APMAP Adipocyte plasma membrane-associated protein in Gallus gallus

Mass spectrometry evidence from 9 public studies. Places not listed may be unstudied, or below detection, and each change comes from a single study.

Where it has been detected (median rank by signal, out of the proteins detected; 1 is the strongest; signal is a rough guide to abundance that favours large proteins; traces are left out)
- liver [no. 1200 of 3300 (2 studies, 730 to 1600)]
- embryonic fibroblasts [no. 990 of 2300 (1 study)]
- brain [no. 1900 of 6300 (1 study)]
- DF-1 cells [no. 1700 of 2800 (1 study)]
- bursa of Fabricius (Gallus gallus with Reticuloendotheliosis virus) [no. 2400 of 5600 (1 study)]
- DT40 cells [no. 2600 of 6100 (1 study)]
- midbrain [no. 3900 of 5800 (1 study)]

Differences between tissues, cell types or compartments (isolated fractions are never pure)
- migrasomes (collagen) vs cell body — Gallus gallus embryo cells — 4-fold higher (n=3)
- migrasomes (trypsin) vs cell body — Gallus gallus embryo cells — 3-fold higher (n=2)